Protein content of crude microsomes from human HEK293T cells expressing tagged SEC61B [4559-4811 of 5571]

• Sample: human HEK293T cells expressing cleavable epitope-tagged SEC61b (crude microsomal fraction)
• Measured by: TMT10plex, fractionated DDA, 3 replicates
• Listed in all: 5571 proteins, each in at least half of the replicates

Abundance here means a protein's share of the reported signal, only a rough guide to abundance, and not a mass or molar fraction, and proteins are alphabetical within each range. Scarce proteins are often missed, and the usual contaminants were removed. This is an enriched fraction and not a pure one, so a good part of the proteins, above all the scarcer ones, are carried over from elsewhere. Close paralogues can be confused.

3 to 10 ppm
ABAT (4-aminobutyrate aminotransferase, mitochondrial): usual location: mitochondrion; ABI1 (Abl interactor 1): usual location: cytoplasm and nucleus; ABRAXAS2 (BRISC complex subunit Abraxas 2): usual location: cytoplasm and nucleus; ACAP2 (Arf-GAP with coiled-coil, ANK repeat and PH domain-containing protein 2): usual location: cell membrane and endosome membrane; AGAP1 (Arf-GAP with GTPase, ANK repeat and PH domain-containing protein 1): usual location: cytoplasm; AGPAT3 (1-acyl-sn-glycerol-3-phosphate acyltransferase gamma): usual location: endoplasmic reticulum and nucleus; AKR1A1 (Aldo-keto reductase family 1 member A1): usual location: cytoplasm and cytosol; ALAS1 (5-aminolevulinate synthase, non-specific, mitochondrial): usual location: mitochondrion; ALG11 (GDP-Man:Man(3)GlcNAc(2)-PP-Dol alpha-1,2-mannosyltransferase): usual location: endoplasmic reticulum.
ALKBH7 (Alpha-ketoglutarate-dependent dioxygenase alkB homolog 7, mitochondrial): usual location: mitochondrion; AMPH (Amphiphysin): usual location: cytoplasmic vesicle and secretory vesicle; ANKMY2 (Ankyrin repeat and MYND domain-containing protein 2): usual location: cell projection and cilium; ANKRD11 (Ankyrin repeat domain-containing protein 11): usual location: nucleus; ARFGAP3 (ADP-ribosylation factor GTPase-activating protein 3): usual location: cytoplasm and Golgi; ARMH3 (Armadillo-like helical domain-containing protein 3): usual location: Golgi and cytoplasm; ARSB (Arylsulfatase B): usual location: lysosome and cell surface; ASXL2 (Putative Polycomb group protein ASXL2): usual location: nucleus; ATP5MF (ATP synthase F(0) complex subunit f, mitochondrial): usual location: mitochondrion.
ATP6V0D2 (V-type proton ATPase subunit d 2); ATXN3 (Ataxin-3): usual location: nucleus and lysosome; BCAS3 (BCAS3 microtubule associated cell migration factor): usual location: nucleus and cytoplasm; BCKDHB (2-oxoisovalerate dehydrogenase subunit beta, mitochondrial): usual location: mitochondrion; BOLA3 (BolA-like protein 3): usual location: mitochondrion; C2CD2L (Phospholipid transfer protein C2CD2L): usual location: endoplasmic reticulum and cell membrane; CARMIL1 (F-actin-uncapping protein LRRC16A): usual location: cytoplasm and cytoskeleton; CCDC127 (Coiled-coil domain-containing protein 127); CCDC18 (Coiled-coil domain-containing protein 18): usual location: cytoplasm and cytoskeleton.
CENPU (Centromere protein U): usual location: cytoplasm and nucleus; CEP57 (Centrosomal protein of 57 kDa): usual location: nucleus and cytoplasm; CEP72 (Centrosomal protein of 72 kDa): usual location: cytoplasm and cytoskeleton; CHMP1B (Charged multivesicular body protein 1b): usual location: cytoplasm and cytosol; CLASRP (CLK4-associating serine/arginine rich protein): usual location: nucleus; CNST (Consortin): usual location: cell membrane and Golgi; CREB1 (Cyclic AMP-responsive element-binding protein 1): usual location: nucleus; CYP4F22 (Ultra-long-chain fatty acid omega-hydroxylase): usual location: endoplasmic reticulum and microsome membrane; CZIB (CXXC motif containing zinc binding protein).
DBR1 (Lariat debranching enzyme): usual location: nucleus; DECR1 (2,4-dienoyl-CoA reductase [(3E)-enoyl-CoA-producing], mitochondrial): usual location: mitochondrion; DENR (Density-regulated protein): usual location: cytoplasm; DHTKD1 (2-oxoadipate dehydrogenase complex component E1): usual location: mitochondrion; DNTTIP1 (Deoxynucleotidyltransferase terminal-interacting protein 1): usual location: nucleus; DOCK5 (Dedicator of cytokinesis protein 5): usual location: cytoplasm and cell membrane; DPH6 (Diphthine--ammonia ligase); DPH7 (Diphthine methyltransferase); DPY19L3 (Protein C-mannosyl-transferase DPY19L3): usual location: endoplasmic reticulum.
DZIP3 (E3 ubiquitin-protein ligase DZIP3): usual location: cytoplasm; EBF3 (Transcription factor COE3): usual location: nucleus; EEPD1 (Endonuclease/exonuclease/phosphatase family domain-containing protein 1); EMC4 (ER membrane protein complex subunit 4): usual location: endoplasmic reticulum; ENGASE (Cytosolic endo-beta-N-acetylglucosaminidase): usual location: cytoplasm and cytosol; ENSA (Alpha-endosulfine): usual location: cytoplasm; ERBB2 (Receptor tyrosine-protein kinase erbB-2): usual location: cell membrane and cell projection; EYA3 (Protein phosphatase EYA3): usual location: cytoplasm and nucleus; EZH2 (Histone-lysine N-methyltransferase EZH2): usual location: nucleus.
FAHD2A (Oxaloacetate tautomerase FAHD2A, mitochondrial): usual location: mitochondrion; FAM120C (Constitutive coactivator of PPAR-gamma-like protein 2); FAM98A (Protein FAM98A); FBXO11 (F-box only protein 11): usual location: nucleus and chromosome; FEM1B (Protein fem-1 homolog B): usual location: cytoplasm and nucleus; FIGNL1 (Fidgetin-like protein 1): usual location: nucleus and cytoplasm; FNBP4 (Formin-binding protein 4); FOXRED1 (FAD-dependent oxidoreductase domain-containing protein 1): usual location: mitochondrion; FSD1 (Fibronectin type III and SPRY domain-containing protein 1): usual location: cytoplasm and cytoskeleton.
FURIN (Furin): usual location: Golgi and cell membrane; GALE (UDP-glucose 4-epimerase); GBA2 (Non-lysosomal glucosylceramidase): usual location: endoplasmic reticulum and Golgi; GCFC2 (Intron Large complex component GCFC2): usual location: nucleus and nucleoplasm; GOLGA1 (Golgin subfamily A member 1): usual location: Golgi and cytoplasmic vesicle; GORASP1 (Golgi reassembly-stacking protein 1): usual location: Golgi and endoplasmic reticulum; GRK2 (Beta-adrenergic receptor kinase 1): usual location: cytoplasm and cell membrane; GTF2B (Transcription initiation factor IIB): usual location: nucleus and chromosome; GTF2E2 (Transcription initiation factor IIE subunit beta): usual location: nucleus.
GTPBP3 (5-taurinomethyluridine-[tRNA] synthase subunit GTPB3, mitochondrial): usual location: mitochondrion and cytoplasm; GTSE1 (G2 and S phase-expressed protein 1): usual location: cytoplasm and cytoskeleton; HECA (Headcase protein homolog); HIPK1 (Homeodomain-interacting protein kinase 1): usual location: nucleus and cytoplasm; HIRIP3 (HIRA-interacting protein 3): usual location: nucleus; HMMR (Hyaluronan mediated motility receptor): usual location: cell surface and cytoplasm; HOMER1 (Homer protein homolog 1): usual location: cytoplasm and postsynaptic density; HS6ST2 (Heparan-sulfate 6-O-sulfotransferase 2): usual location: membrane; IBTK (Inhibitor of Bruton tyrosine kinase): usual location: cytoplasm and membrane.
IDH2 (Isocitrate dehydrogenase [NADP], mitochondrial): usual location: mitochondrion; IFRD1 (Interferon-related developmental regulator 1); IFT140 (Intraflagellar transport protein 140 homolog): usual location: cytoplasm and cytoskeleton; IKBKG (NF-kappa-B essential modulator): usual location: cytoplasm and nucleus; INTS12 (Integrator complex subunit 12): usual location: nucleus; KDM2B (Lysine-specific demethylase 2B): usual location: nucleus and nucleolus; KIAA0930 (Uncharacterized protein KIAA0930); KIF16B (Kinesin-like protein KIF16B): usual location: cytoplasm and cytoskeleton; KLHL12 (Kelch-like protein 12): usual location: cytoplasmic vesicle and copii-coated vesicle.
KLHL7 (Kelch-like protein 7): usual location: nucleus and cytoplasm; LANCL1 (Glutathione S-transferase LANCL1): usual location: cytoplasm and cell membrane; LEF1 (Lymphoid enhancer-binding factor 1): usual location: nucleus; LPP (Lipoma-preferred partner): usual location: nucleus and cytoplasm; LRRC1 (Leucine-rich repeat-containing protein 1): usual location: cytoplasm and membrane; LRRC8E (Volume-regulated anion channel subunit LRRC8E): usual location: cell membrane and endoplasmic reticulum; LSM14B (Protein LSM14 homolog B): usual location: cytoplasm and cytoplasmic ribonucleoprotein granule; LTN1 (E3 ubiquitin-protein ligase listerin): usual location: cytoplasm and cytosol; LZTR1 (Leucine-zipper-like transcriptional regulator 1): usual location: endomembrane system and recycling endosome.
MAEA (E3 ubiquitin-protein transferase MAEA): usual location: cytoplasm and nucleus; MAN2A2 (Alpha-mannosidase 2x): usual location: Golgi; MAP7 (Ensconsin): usual location: cytoplasm and perinuclear region; MAP9 (Microtubule-associated protein 9): usual location: cytoplasm and cytoskeleton; MARVELD2 (MARVEL domain-containing protein 2): usual location: cell membrane and cell junction; MBOAT2 (Membrane-bound glycerophospholipid O-acyltransferase 2): usual location: endoplasmic reticulum; MBTD1 (MBT domain-containing protein 1): usual location: nucleus and chromosome; MEAK7 (MTOR-associated protein MEAK7): usual location: membrane and cytoplasm; MEGF8 (Multiple epidermal growth factor-like domains protein 8): usual location: membrane.
MELK (Maternal embryonic leucine zipper kinase): usual location: cell membrane; MFF (Mitochondrial fission factor): usual location: mitochondrion and peroxisome; MFSD10 (Major facilitator superfamily domain-containing protein 10): usual location: nucleus and cell membrane; MICAL2 ([F-actin]-monooxygenase MICAL2): usual location: nucleus and cytoplasm; MICALL1 (MICAL-like protein 1): usual location: recycling endosome membrane and late endosome membrane; MIEN1 (Migration and invasion enhancer 1): usual location: cytoplasm and cytosol; MIS18BP1 (Mis18-binding protein 1): usual location: nucleus and chromosome; MMGT1 (ER membrane protein complex subunit 5): usual location: endoplasmic reticulum and Golgi; MMS22L (Protein MMS22-like): usual location: nucleus and chromosome.
MPI (Mannose-6-phosphate isomerase): usual location: cytoplasm; MPP1 (55 kDa erythrocyte membrane protein): usual location: cell membrane and cell projection; MRPL23 (Large ribosomal subunit protein uL23m): usual location: mitochondrion; MRPL28 (Large ribosomal subunit protein bL28m): usual location: mitochondrion; MRPS11 (Small ribosomal subunit protein uS11m): usual location: mitochondrion; MRTFA (Myocardin-related transcription factor A): usual location: cytoplasm and nucleus; MTERF3 (Transcription termination factor 3, mitochondrial): usual location: mitochondrion; MTFP1 (Mitochondrial fission process protein 1): usual location: mitochondrion; MTMR3 (Phosphatidylinositol-3,5-bisphosphate 3-phosphatase MTMR3): usual location: cytoplasm and cytosol.
MTRR (Methionine synthase reductase): usual location: cytoplasm; MYO10 (Unconventional myosin-X): usual location: cytoplasm and cytosol; NAA30 (N-alpha-acetyltransferase 30): usual location: cytoplasm and nucleus; NDST2 (Bifunctional heparan sulfate N-deacetylase/N-sulfotransferase 2): usual location: Golgi; NDUFA13 (NADH dehydrogenase [ubiquinone] 1 alpha subcomplex subunit 13): usual location: mitochondrion and nucleus; NDUFB8 (NADH dehydrogenase [ubiquinone] 1 beta subcomplex subunit 8, mitochondrial): usual location: mitochondrion; NEB (Nebulin): usual location: cytoplasm and myofibril; NECAP1 (Adaptin ear-binding coat-associated protein 1): usual location: cytoplasmic vesicle and clathrin-coated vesicle membrane; NECTIN2 (Nectin-2): usual location: cell membrane.
NFATC2IP (NFATC2-interacting protein): usual location: nucleus and cytoplasm; NFATC3 (Nuclear factor of activated T-cells, cytoplasmic 3): usual location: cytoplasm and nucleus; NFIA (Nuclear factor 1 A-type): usual location: nucleus; NME7 (Nucleoside diphosphate kinase homolog 7): usual location: cytoplasm and cytoskeleton; NOA1 (Nitric oxide-associated protein 1): usual location: mitochondrion; NPHP1 (Nephrocystin-1): usual location: cell junction and adherens junction; NR2F6 (Nuclear receptor subfamily 2 group F member 6): usual location: nucleus; NRBP1 (Nuclear receptor-binding protein): usual location: cytoplasm and cell cortex; NUP54 (Nucleoporin p54): usual location: nucleus and nuclear pore complex.
ORC5 (Origin recognition complex subunit 5): usual location: nucleus and chromosome; OTUD6B (Deubiquitinase OTUD6B); P3H4 (Endoplasmic reticulum protein SC65): usual location: endoplasmic reticulum; PALS1 (Protein PALS1): usual location: Golgi and cell membrane; PANK3 (Pantothenate kinase 3): usual location: cytoplasm; PAPSS2 (Bifunctional 3'-phosphoadenosine 5'-phosphosulfate synthase 2); PARL (Presenilin-associated rhomboid-like protein, mitochondrial): usual location: mitochondrion and nucleus; PAXIP1 (PAX-interacting protein 1): usual location: nucleus and chromosome; PCYT2 (Ethanolamine-phosphate cytidylyltransferase).
PDXP (Chronophin): usual location: cytoplasm and cytosol; PEX10 (Peroxisome biogenesis factor 10): usual location: peroxisome; PFDN6 (Prefoldin subunit 6); PHLDB2 (Pleckstrin homology-like domain family B member 2): usual location: cytoplasm and cell cortex; PIN4 (Peptidyl-prolyl cis-trans isomerase NIMA-interacting 4): usual location: nucleus and nucleolus; PLA2G15 (Lysosomal phospholipase A and acyltransferase): usual location: lysosome and secreted; PLPP3 (Phospholipid phosphatase 3): usual location: cell membrane and basolateral cell membrane; PLS1 (Plastin-1): usual location: cytoplasm and cell projection; PNPO (Pyridoxine-5'-phosphate oxidase).
PPP2R5C (Serine/threonine-protein phosphatase 2A 56 kDa regulatory subunit gamma isoform): usual location: nucleus and chromosome; PPP3CC (Serine/threonine-protein phosphatase 2B catalytic subunit gamma isoform): usual location: mitochondrion; PRMT6 (Protein arginine N-methyltransferase 6): usual location: nucleus; PRR12 (Proline-rich protein 12): usual location: nucleus and postsynaptic density; PSD3 (PH and SEC7 domain-containing protein 3): usual location: cell membrane and cell projection; PSTPIP2 (Proline-serine-threonine phosphatase-interacting protein 2): usual location: cytoplasm and membrane; PTPN12 (Tyrosine-protein phosphatase non-receptor type 12): usual location: cytoplasm and cell junction; PTPRJ (Receptor-type tyrosine-protein phosphatase eta): usual location: cell membrane and cell projection; PXMP4 (Peroxisomal membrane protein 4): usual location: peroxisome.
RAB24 (Ras-related protein Rab-24): usual location: cytoplasm and cytosol; RAB32 (Ras-related protein Rab-32): usual location: mitochondrion and cytoplasmic vesicle; RAI1 (Retinoic acid-induced protein 1): usual location: cytoplasm and nucleus; RBAK (RB-associated KRAB zinc finger protein): usual location: nucleus; RBPMS (RNA-binding protein with multiple splicing): usual location: nucleus and cytoplasm; RCE1 (CAAX prenyl protease 2): usual location: endoplasmic reticulum; RECQL4 (ATP-dependent DNA helicase Q4): usual location: cytoplasm and nucleus; RFTN1 (Raftlin): usual location: cell membrane and cytoplasm; RIC8A (Chaperone Ric-8A): usual location: cytoplasm and cell cortex.
RMDN1 (Regulator of microtubule dynamics protein 1): usual location: cytoplasm and cytoskeleton; RNF25 (E3 ubiquitin-protein ligase RNF25): usual location: cytoplasm; RXRB (Retinoic acid receptor RXR-beta): usual location: nucleus and cytoplasm; SBNO2 (Protein strawberry notch homolog 2); SCRN3 (Secernin-3); SCYL2 (SCY1-like protein 2): usual location: cytoplasmic vesicle and clathrin-coated vesicle; SDC2 (Syndecan-2): usual location: membrane; SECISBP2L (Selenocysteine insertion sequence-binding protein 2-like); SEPTIN10 (Septin-10): usual location: cytoplasm and cytoskeleton.
SERINC3 (Serine incorporator 3): usual location: cell membrane and Golgi; SETD1A (Histone-lysine N-methyltransferase SETD1A): usual location: nucleus and chromosome; SEZ6L2 (Seizure 6-like protein 2): usual location: cell membrane and endoplasmic reticulum; SHC1 (SHC-transforming protein 1): usual location: cytoplasm and cell junction; SLC27A2 (Long-chain fatty acid transport protein 2): usual location: endoplasmic reticulum and peroxisome; SLC27A3 (Long-chain fatty acid transport protein 3): usual location: mitochondrion; SMAD3 (Mothers against decapentaplegic homolog 3): usual location: cytoplasm and nucleus; SNX13 (Sorting nexin-13): usual location: early endosome membrane; SNX18 (Sorting nexin-18): usual location: endomembrane system and endosome membrane.
SNX29 (Sorting nexin-29); SPC24 (Kinetochore protein Spc24): usual location: nucleus and chromosome; SPG7 (Mitochondrial inner membrane m-AAA protease component paraplegin): usual location: mitochondrion; SPPL2B (Signal peptide peptidase-like 2B): usual location: cell membrane and Golgi; SPTY2D1 (Protein SPT2 homolog): usual location: nucleus and nucleolus; STK17B (Serine/threonine-protein kinase 17B): usual location: nucleus and cell membrane; SUMF1 (Formylglycine-generating enzyme): usual location: endoplasmic reticulum; SUN2 (SUN domain-containing protein 2): usual location: nucleus and endosome membrane; SUPV3L1 (ATP-dependent RNA helicase SUPV3L1, mitochondrial): usual location: nucleus and mitochondrion.
SYNJ1 (Synaptojanin-1): usual location: cytoplasm and perinuclear region; TACO1 (Translational activator of cytochrome c oxidase 1): usual location: mitochondrion; TAF7 (Transcription initiation factor TFIID subunit 7): usual location: nucleus; TARS2 (Threonine--tRNA ligase, mitochondrial): usual location: mitochondrion; TBCC (Tubulin-specific chaperone C): usual location: cytoplasm; TBL1X (F-box-like/WD repeat-containing protein TBL1X): usual location: nucleus; TET1 (Methylcytosine dioxygenase TET1): usual location: nucleus and chromosome; THG1L (Probable tRNA(His) guanylyltransferase): usual location: cytoplasm and mitochondrion; THOC7 (THO complex subunit 7): usual location: cytoplasm and nucleus.
TKFC (Triokinase/FMN cyclase); TMSB10 (Thymosin beta-10): usual location: cytoplasm and cytoskeleton; TNFAIP1 (BTB/POZ domain-containing adapter for CUL3-mediated RhoA degradation protein 2): usual location: cytoplasm and nucleus; TNRC6B (Trinucleotide repeat-containing gene 6B protein): usual location: cytoplasm and p-body; TOMM20 (Mitochondrial import receptor subunit TOM20 homolog): usual location: mitochondrion; TONSL (Tonsoku-like protein): usual location: nucleus and chromosome; TPD52 (Tumor protein D52); TRIM41 (E3 ubiquitin-protein ligase TRIM41): usual location: cytoplasm and nucleus; TRIM65 (E3 ubiquitin-protein ligase TRIM65): usual location: cytoplasm.
TUBE1 (Tubulin epsilon chain): usual location: cytoplasm and cytoskeleton; TWF2 (Twinfilin-2): usual location: cytoplasm and cytoskeleton; TWNK (Twinkle mtDNA helicase): usual location: mitochondrion; UBE2H (Ubiquitin-conjugating enzyme E2 H); UBE2R2 (Ubiquitin-conjugating enzyme E2 R2); UBE2Z (Ubiquitin-conjugating enzyme E2 Z): usual location: cytoplasm and nucleus; UBE4B (Ubiquitin conjugation factor E4 B): usual location: cytoplasm and nucleus; UBTD2 (Ubiquitin domain-containing protein 2): usual location: cytoplasm; UBXN6 (UBX domain-containing protein 6): usual location: cytoplasm and cytosol.
USF2 (Upstream stimulatory factor 2): usual location: nucleus; USP28 (Ubiquitin carboxyl-terminal hydrolase 28): usual location: nucleus and nucleoplasm; USP48 (Ubiquitin carboxyl-terminal hydrolase 48): usual location: cytoplasm and nucleus; UTP25 (U3 small nucleolar RNA-associated protein 25 homolog): usual location: nucleus and nucleolus; VAC14 (Protein VAC14 homolog): usual location: endosome membrane and microsome membrane; VPS18 (Vacuolar protein sorting-associated protein 18 homolog): usual location: late endosome membrane and lysosome; VPS39 (Vam6/Vps39-like protein): usual location: cytoplasm and lysosome; VPS51 (Vacuolar protein sorting-associated protein 51 homolog): usual location: Golgi and recycling endosome; VRK3 (Serine/threonine-protein kinase VRK3): usual location: nucleus and cytoplasm.
WDFY3 (WD repeat and FYVE domain-containing protein 3): usual location: nucleus and cytoplasm; WDR24 (GATOR2 complex protein WDR24): usual location: lysosome; WRNIP1 (ATPase WRNIP1): usual location: nucleus and cytoplasm; YIPF3 (Protein YIPF3): usual location: cell membrane and cytoplasm; ZBTB14 (Zinc finger and BTB domain-containing protein 14): usual location: nucleus; ZBTB3 (Zinc finger and BTB domain-containing protein 3): usual location: nucleus; ZMYND11 (Zinc finger MYND domain-containing protein 11): usual location: nucleus and chromosome; ZNF136 (Zinc finger protein 136): usual location: nucleus; ZNF292 (Zinc finger protein 292): usual location: nucleus.
ZNF324 (Zinc finger protein 324A): usual location: nucleus.